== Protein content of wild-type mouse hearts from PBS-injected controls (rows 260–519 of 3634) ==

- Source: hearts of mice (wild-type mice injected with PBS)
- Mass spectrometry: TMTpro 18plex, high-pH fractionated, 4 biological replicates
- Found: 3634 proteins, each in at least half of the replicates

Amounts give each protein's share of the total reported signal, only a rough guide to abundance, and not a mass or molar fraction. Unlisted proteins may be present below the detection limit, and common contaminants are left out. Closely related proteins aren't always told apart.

Spectrin alpha chain, erythrocytic 1 (Spta1): 540 ppm; Acetyl-coenzyme A synthetase 2-like, mitochondrial (Acss1): 540 ppm; Gelsolin (Gsn): 540 ppm; Cardiomyopathy-associated protein 5 (Cmya5): 530 ppm; Cytochrome c oxidase subunit 7A1, mitochondrial (Cox7a1): 530 ppm; Enoyl-CoA delta isomerase 1, mitochondrial (Eci1): 530 ppm; NADH dehydrogenase [ubiquinone] 1 alpha subcomplex subunit 2 (Ndufa2): 510 ppm; L-lactate dehydrogenase A chain (Ldha): 510 ppm; Catenin alpha-3 (Ctnna3): 510 ppm; Short-chain specific acyl-CoA dehydrogenase, mitochondrial (Acads): 510 ppm; Ubiquitin-ribosomal protein eS31 fusion protein (Rps27a): 510 ppm; Laminin subunit alpha-5 (Lama5): 500 ppm; Large ribosomal subunit protein uL4 (Rpl4): 500 ppm; Fibrillin-1 (Fbn1): 500 ppm; Mitochondrial import inner membrane translocase subunit TIM44 (Timm44): 500 ppm; Synaptopodin-2 (Synpo2): 490 ppm; Myosin light chain kinase 3 (Mylk3): 490 ppm; Peroxisomal multifunctional enzyme type 2 (Hsd17b4): 490 ppm; Collagen alpha-6(VI) chain (Col6a6): 480 ppm; Cytochrome b-c1 complex subunit 9 (Uqcr10): 480 ppm; Fermitin family homolog 2 (Fermt2): 480 ppm; NADH dehydrogenase [ubiquinone] iron-sulfur protein 4, mitochondrial (Ndufs4): 480 ppm; GTP:AMP phosphotransferase AK3, mitochondrial (Ak3): 480 ppm; Aldehyde dehydrogenase, mitochondrial (Aldh2): 480 ppm; Alpha-1-syntrophin (Snta1): 480 ppm; Large ribosomal subunit protein eL6 (Rpl6): 470 ppm; Nucleoside diphosphate kinase B (Nme2): 470 ppm; Alpha-actinin-4 (Actn4): 470 ppm.
Microtubule-actin cross-linking factor 1, isoforms 1/2/3/4 (Macf1): 460 ppm; Xin actin-binding repeat-containing protein 1 (Xirp1): 460 ppm; Caveolae-associated protein 2 (Cavin2): 460 ppm; Annexin A2 (Anxa2): 450 ppm; Alpha-crystallin B chain (Cryab): 450 ppm; Bifunctional glutamate/proline--tRNA ligase (Eprs1): 450 ppm; Myosin regulatory light chain 2, atrial isoform (Myl7): 450 ppm; Programmed cell death 6-interacting protein (Pdcd6ip): 440 ppm; Fibronectin (Fn1): 440 ppm; Ubiquinone biosynthesis protein COQ9, mitochondrial (Coq9): 440 ppm; Calmodulin-1 (Calm1): 440 ppm; Mitochondrial import receptor subunit TOM70 (Tomm70): 440 ppm; Complex I assembly factor ACAD9, mitochondrial (Acad9): 440 ppm; Tripartite motif-containing protein 72 (Trim72): 440 ppm; 14-3-3 protein zeta/delta (Ywhaz): 430 ppm; Calreticulin (Calr): 430 ppm; Thioredoxin-dependent peroxide reductase, mitochondrial (Prdx3): 430 ppm; Caveolae-associated protein 4 (Cavin4): 430 ppm; ATPase family AAA domain-containing protein 3A (Atad3a): 430 ppm; Protein kinase C and casein kinase substrate in neurons protein 2 (Pacsin2): 430 ppm; CDGSH iron-sulfur domain-containing protein 1 (Cisd1): 430 ppm; Peroxiredoxin-5, mitochondrial (Prdx5): 420 ppm; Transcription factor A, mitochondrial (Tfam): 420 ppm; 3-hydroxyisobutyryl-CoA hydrolase, mitochondrial (Hibch): 420 ppm; Nidogen-2 (Nid2): 420 ppm; Unconventional myosin-XVIIIa (Myo18a): 420 ppm; Prohibitin 1 (Phb1): 420 ppm; Enoyl-CoA delta isomerase 2 (Eci2): 420 ppm.
Cysteine and glycine-rich protein 3 (Csrp3): 410 ppm; Histone H1.0 (H1-0): 410 ppm; Heterochromatin protein 1-binding protein 3 (Hp1bp3): 410 ppm; RNA-binding protein FXR1 (Fxr1): 410 ppm; Utrophin (Utrn): 410 ppm; Dynactin subunit 1 (Dctn1): 410 ppm; Complement C3 (C3): 410 ppm; Aldo-keto reductase family 1 member B1 (Akr1b1): 400 ppm; Tubulin alpha-8 chain (Tuba8): 400 ppm; Junctophilin-2 (Jph2): 400 ppm; Glutamine amidotransferase-like class 1 domain-containing protein 3, mitochondrial (Gatd3): 400 ppm; Heat shock 70 kDa protein 4 (Hspa4): 400 ppm; NADH dehydrogenase [ubiquinone] iron-sulfur protein 7, mitochondrial (Ndufs7): 400 ppm; Adenylate kinase 2, mitochondrial (Ak2): 400 ppm; Superoxide dismutase [Mn], mitochondrial (Sod2): 400 ppm; T-complex protein 1 subunit theta (Cct8): 400 ppm; Large ribosomal subunit protein uL30 (Rpl7): 390 ppm; Small ribosomal subunit protein eS4 (Rps4x): 390 ppm; oxoglutarate dehydrogenase (succinyl-transferring) (Ogdhl): 390 ppm; UTP--glucose-1-phosphate uridylyltransferase (Ugp2): 390 ppm; Large ribosomal subunit protein uL10 (Rplp0): 390 ppm; NADH dehydrogenase [ubiquinone] 1 beta subcomplex subunit 9 (Ndufb9): 390 ppm; Dysferlin (Dysf): 390 ppm; Scaffold protein ILK (Ilk): 390 ppm; DnaJ homolog subfamily A member 3, mitochondrial (Dnaja3): 380 ppm; T-complex protein 1 subunit delta (Cct4): 380 ppm; Vigilin (Hdlbp): 380 ppm; ATP synthase F(0) complex subunit k, mitochondrial (Atp5mk): 380 ppm.
Alpha-1-antitrypsin 1-1 (Serpina1a): 380 ppm; Platelet glycoprotein 4 (Cd36): 380 ppm; Sarcolemmal membrane-associated protein (Slmap): 380 ppm; Large ribosomal subunit protein uL2 (Rpl8): 370 ppm; Vesicle-associated membrane protein-associated protein B (Vapb): 370 ppm; Perilipin-3 (Plin3): 370 ppm; D-beta-hydroxybutyrate dehydrogenase, mitochondrial (Bdh1): 370 ppm; Serine/threonine-protein phosphatase 2A 65 kDa regulatory subunit A alpha isoform (Ppp2r1a): 370 ppm; Non-histone chromosomal protein HMG-17 (Hmgn2): 370 ppm; Pregnancy zone protein (Pzp): 370 ppm; Amine oxidase [flavin-containing] B (Maob): 370 ppm; Regulator of microtubule dynamics protein 1 (Rmdn1): 370 ppm; Lamin-B2 (Lmnb2): 370 ppm; Dehydrogenase/reductase SDR family member 4 (Dhrs4): 360 ppm; AP-2 complex subunit beta (Ap2b1): 360 ppm; Heat shock protein HSP 90-alpha (Hsp90aa1): 360 ppm; MICOS complex subunit Mic27 (Apool): 360 ppm; Cytochrome c oxidase subunit 7C, mitochondrial (Cox7c): 360 ppm; Synaptopodin 2-like protein (Synpo2l): 360 ppm; ATP-dependent RNA helicase DDX3X (Ddx3x): 360 ppm; Triadin (Trdn): 360 ppm; Polyadenylate-binding protein (Pabpc4): 360 ppm; Isobutyryl-CoA dehydrogenase, mitochondrial (Acad8): 360 ppm; Cullin-associated NEDD8-dissociated protein 1 (Cand1): 360 ppm; Eukaryotic translation initiation factor 4 gamma 1 (Eif4g1): 350 ppm; Nucleolin (Ncl): 350 ppm; ATP synthase F(0) complex subunit f, mitochondrial (Atp5mf): 350 ppm; Receptor expression-enhancing protein 5 (Reep5): 350 ppm.
Desmoglein-2 (Dsg2): 350 ppm; Catalase (Cat): 350 ppm; Small ribosomal subunit protein uS3 (Rps3): 350 ppm; Matrin-3 (Matr3): 350 ppm; Nuclear mitotic apparatus protein 1 (Numa1): 350 ppm; Protein disulfide-isomerase (P4hb): 350 ppm; Small ribosomal subunit protein eS1 (Rps3a): 350 ppm; Acyl-coenzyme A thioesterase 2, mitochondrial (Acot2): 350 ppm; Ribosome-binding protein 1 (Rrbp1): 350 ppm; Heterogeneous nuclear ribonucleoprotein M (Hnrnpm): 340 ppm; Serpin H1 (Serpinh1): 340 ppm; Propionyl-CoA carboxylase alpha chain, mitochondrial (Pcca): 340 ppm; NADH dehydrogenase [ubiquinone] 1 alpha subcomplex subunit 6 (Ndufa6): 340 ppm; Histidine-rich calcium-binding protein (Hrc): 340 ppm; Cytochrome b-c1 complex subunit 6, mitochondrial (Uqcrh): 340 ppm; Cytoskeleton-associated protein 4 (Ckap4): 340 ppm; Histone H1.3 (H1-3): 340 ppm; Microtubule-associated protein 4 (Map4): 340 ppm; Propionyl-CoA carboxylase beta chain, mitochondrial (Pccb): 340 ppm; NADH dehydrogenase [ubiquinone] 1 alpha subcomplex subunit 12 (Ndufa12): 340 ppm; ATP synthase peripheral stalk subunit F6, mitochondrial (Atp5pf): 340 ppm; Protein disulfide-isomerase A3 (Pdia3): 340 ppm; Kinesin-1 heavy chain (Kif5b): 330 ppm; Histone H2A type 1-B (H2ac4): 330 ppm, found in 2 of 4; Ferrochelatase, mitochondrial (Fech): 330 ppm; Large ribosomal subunit protein uL3-like (Rpl3l): 330 ppm; Peroxiredoxin-2 (Prdx2): 330 ppm; Superoxide dismutase [Cu-Zn] (Sod1): 330 ppm.
Heat shock 70 kDa protein 12B (Hspa12b): 330 ppm; Acetyl-CoA carboxylase 2 (Acacb): 330 ppm; Splicing factor, proline- and glutamine-rich (Sfpq): 330 ppm; Acyl-CoA dehydrogenase family member 11 (Acad11): 330 ppm; Caveolin-1 (Cav1): 320 ppm; Myosin light chain 4 (Myl4): 320 ppm; Probable ATP-dependent RNA helicase DDX5 (Ddx5): 320 ppm; Isoleucine--tRNA ligase, mitochondrial (Iars2): 320 ppm; Sodium/potassium-transporting ATPase subunit alpha-2 (Atp1a2): 320 ppm; Peptidyl-prolyl cis-trans isomerase F, mitochondrial (Ppif): 320 ppm; Succinate--CoA ligase [GDP-forming] subunit beta, mitochondrial (Suclg2): 310 ppm; Bifunctional epoxide hydrolase 2 (Ephx2): 310 ppm; NADH dehydrogenase [ubiquinone] 1 beta subcomplex subunit 6 (Ndufb6): 310 ppm; NADH dehydrogenase [ubiquinone] 1 alpha subcomplex subunit 5 (Ndufa5): 310 ppm; Peptidyl-prolyl cis-trans isomerase A (Ppia): 310 ppm; E3 ubiquitin-protein ligase HUWE1 (Huwe1): 310 ppm; Integrin beta-1 (Itgb1): 310 ppm; Stress-induced-phosphoprotein 1 (Stip1): 310 ppm; Large ribosomal subunit protein uL3 (Rpl3): 310 ppm; Glutathione S-transferase kappa 1 (Gstk1): 310 ppm; Mitochondrial pyruvate carrier 1 (Mpc1): 300 ppm; Protein FAM162A (Fam162a): 300 ppm; Integrin alpha-7 (Itga7): 300 ppm; Dynamin-2 (Dnm2): 300 ppm; 26S proteasome non-ATPase regulatory subunit 2 (Psmd2): 300 ppm; Decorin (Dcn): 300 ppm; Importin subunit beta-1 (Kpnb1): 300 ppm; Small ribosomal subunit protein uS4 (Rps9): 300 ppm.
FYVE and coiled-coil domain-containing protein 1 (Fyco1): 300 ppm; eIF5-mimic protein 1 (Bzw2): 300 ppm; Coatomer subunit alpha (Copa): 300 ppm; Inactive ADP-ribosyltransferase ARH2 (Adprhl1): 300 ppm; Sulfide:quinone oxidoreductase, mitochondrial (Sqor): 300 ppm; Parkinson disease protein 7 homolog (Park7): 300 ppm; Protein phosphatase 1 regulatory subunit 3A (Ppp1r3a): 300 ppm; Heterogeneous nuclear ribonucleoprotein L (Hnrnpl): 290 ppm; Kelch-like protein 41 (Klhl41): 290 ppm; Lipoprotein lipase (Lpl): 290 ppm; Citramalyl-CoA lyase, mitochondrial (Clybl): 290 ppm; Dystrobrevin alpha (Dtna): 290 ppm; Serine protease inhibitor A3K (Serpina3k): 290 ppm; Beta-taxilin (Txlnb): 290 ppm; Sterol carrier protein 2 (Scp2): 290 ppm; Large ribosomal subunit protein eL8 (Rpl7a): 290 ppm; cAMP-dependent protein kinase catalytic subunit alpha (Prkaca): 290 ppm; Poly(rC)-binding protein 1 (Pcbp1): 280 ppm; Annexin A5 (Anxa5): 280 ppm; Prostaglandin E synthase 2 (Ptges2): 280 ppm; 10 kDa heat shock protein, mitochondrial (Hspe1): 280 ppm; Tight junction protein 1 (Tjp1): 280 ppm; Aspartate--tRNA ligase, cytoplasmic (Dars1): 280 ppm; Large ribosomal subunit protein uL5 (Rpl11): 280 ppm; Nucleophosmin (Npm1): 280 ppm; Delta-1-pyrroline-5-carboxylate dehydrogenase, mitochondrial (Aldh4a1): 280 ppm; Cadherin-2 (Cdh2): 280 ppm; Myocardial zonula adherens protein (Myzap): 280 ppm.
Nicotinamide phosphoribosyltransferase (Nampt): 280 ppm; T-complex protein 1 subunit zeta (Cct6a): 280 ppm; Thrombospondin-1 (Thbs1): 280 ppm; Leiomodin-2 (Lmod2): 280 ppm; E3 ubiquitin-protein ligase UBR4 (Ubr4): 280 ppm; Dolichyl-diphosphooligosaccharide--protein glycosyltransferase subunit 1 (Rpn1): 280 ppm; Voltage-dependent calcium channel subunit alpha-2/delta-1 (Cacna2d1): 280 ppm; Tropomyosin alpha-4 chain (Tpm4): 280 ppm; Eukaryotic initiation factor 4A-I (Eif4a1): 280 ppm; Papilin (Papln): 270 ppm; Apolipoprotein A-IV (Apoa4): 270 ppm; T-complex protein 1 subunit epsilon (Cct5): 270 ppm; Elongation factor 1-gamma (Eef1g): 270 ppm; Small ribosomal subunit protein eS7 (Rps7): 270 ppm; Vitamin D-binding protein (Gc): 270 ppm; Protein NDRG2 (Ndrg2): 270 ppm; 26S proteasome non-ATPase regulatory subunit 3 (Psmd3): 270 ppm; LIM and calponin homology domains-containing protein 1 (Limch1): 270 ppm; ATP-dependent RNA helicase A (Dhx9): 270 ppm; Small ribosomal subunit protein RACK1 (Rack1): 270 ppm; Large ribosomal subunit protein uL1 (Rpl10a): 260 ppm; Heterogeneous nuclear ribonucleoprotein K (Hnrnpk): 260 ppm; 26S proteasome regulatory subunit 6A (Psmc3): 260 ppm; Pre-mRNA-processing-splicing factor 8 (Prpf8): 260 ppm; CLIP-associating protein 1 (Clasp1): 260 ppm; Aspartyl/asparaginyl beta-hydroxylase (Asph): 260 ppm; Proteasome activator complex subunit 1 (Psme1): 260 ppm; NADH dehydrogenase [ubiquinone] iron-sulfur protein 6, mitochondrial (Ndufs6): 260 ppm.
Large ribosomal subunit protein eL24 (Rpl24): 260 ppm; Clustered mitochondria protein homolog (Cluh): 260 ppm; Guanine nucleotide-binding protein G(I)/G(S)/G(T) subunit beta-2 (Gnb2): 260 ppm; Ras GTPase-activating-like protein IQGAP1 (Iqgap1): 260 ppm; Golgi apparatus protein 1 (Glg1): 260 ppm; Alpha-centractin (Actr1a): 260 ppm; Methylglutaconyl-CoA hydratase, mitochondrial (Auh): 260 ppm; NADH dehydrogenase [ubiquinone] 1 subunit C2 (Ndufc2): 260 ppm; [Pyruvate dehydrogenase (acetyl-transferring)] kinase isozyme 2, mitochondrial (Pdk2): 260 ppm; 26S proteasome non-ATPase regulatory subunit 1 (Psmd1): 260 ppm; Intermembrane lipid transfer protein VPS13C (Vps13c): 260 ppm; Telethonin (Tcap): 260 ppm; NADH dehydrogenase [ubiquinone] iron-sulfur protein 5 (Ndufs5): 250 ppm; SERPINE1 mRNA-binding protein 1 (Serbp1): 250 ppm; Methylcrotonoyl-CoA carboxylase beta chain, mitochondrial (Mccc2): 250 ppm; Ubiquinone biosynthesis monooxygenase COQ6, mitochondrial (Coq6): 250 ppm; NADH dehydrogenase [ubiquinone] 1 alpha subcomplex assembly factor 4 (Ndufaf4): 250 ppm; Prosaposin (Psap): 250 ppm; T-complex protein 1 subunit eta (Cct7): 250 ppm; T-complex protein 1 subunit alpha (Tcp1): 250 ppm; Cytoplasmic dynein 1 light intermediate chain 1 (Dync1li1): 250 ppm; Dynactin subunit 2 (Dctn2): 250 ppm; ATP synthase F(0) complex subunit g, mitochondrial (Atp5mg): 250 ppm; Large ribosomal subunit protein eL27 (Rpl27): 250 ppm; ATP synthase F(1) complex subunit epsilon, mitochondrial (Atp5f1e): 250 ppm; Rho-associated protein kinase 2 (Rock2): 250 ppm; Eukaryotic translation initiation factor 3 subunit C (Eif3c): 250 ppm; Myosin light polypeptide 6 (Myl6): 250 ppm.
Large ribosomal subunit protein eL21 (Rpl21): 250 ppm; Sodium/calcium exchanger 1 (Slc8a1): 250 ppm; Catenin beta-1 (Ctnnb1): 250 ppm; 26S proteasome regulatory subunit 4 (Psmc1): 250 ppm; Coenzyme Q10A (Coq10a): 250 ppm; Phosphatidylethanolamine-binding protein 1 (Pebp1): 250 ppm; Importin-5 (Ipo5): 250 ppm; Glutathione S-transferase omega-1 (Gsto1): 250 ppm.